Gallus gallus Mediator complex subunit 23 (A0A1D5P2K7)

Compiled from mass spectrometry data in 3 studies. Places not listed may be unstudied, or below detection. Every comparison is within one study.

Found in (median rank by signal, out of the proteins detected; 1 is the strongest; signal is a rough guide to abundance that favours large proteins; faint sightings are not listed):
- midbrain  rank 2100 of 5800 (1 study)
- bursa of Fabricius (Gallus gallus with Reticuloendotheliosis virus)  rank 2600 of 5600 (1 study)
- chondrogenic micromass culture  rank 3100 of 5900 (1 study)

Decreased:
- day 15 vs day 1 of chondrogenic culture — chondrogenic micromass cultures from chicken embryonic limb bud chondroprogenitor cells — 1.7x (n=3)